## At1g66180 (Peptidase A1 domain-containing protein), Arabidopsis thaliana

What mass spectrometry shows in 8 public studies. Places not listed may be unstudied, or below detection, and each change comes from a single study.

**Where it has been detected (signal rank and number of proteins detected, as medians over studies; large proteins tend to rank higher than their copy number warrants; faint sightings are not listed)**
• leaf | no. 1700 of 4300 (1 study)
• seedling | no. 3100 of 4600 (3 studies, 2400 to 4100)

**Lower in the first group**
• proUBQ10::sfGFP-MfnG (OMY-producing) vs wild type [roots of 14-day-old Arabidopsis thaliana seedlings grown on MS Gelzan plates]: 3-fold (n=3)
• 150 mM NaCl for 2 days vs untreated, in Col-0 [seedlings of Arabidopsis thaliana Col-0]: 2.7-fold (n=3)
• nitrogen starvation vs control with nitrogen [Arabidopsis thaliana Col-0 plants]: quantified only in control (n=4)
• nitrogen starvation vs control with nitrogen, in atg7 knockout [Arabidopsis thaliana plants]: quantified only in atg7 control (n=4)

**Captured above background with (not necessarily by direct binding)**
• AtGRP7 RNA bait pull-down vs empty beads [AtGRP7 RNA-bait pull-downs from nuclear protein extract of Arabidopsis thaliana seedlings vs empty-bead pull-downs from nuclear protein extract of Arabidopsis thaliana seedlings]: 2.7-fold (n=4)
• AHA-labelled click enrichment vs no-AHA control [click-enriched newly synthesized proteins from Arabidopsis thaliana seedlings]: 6.3-fold (n=4)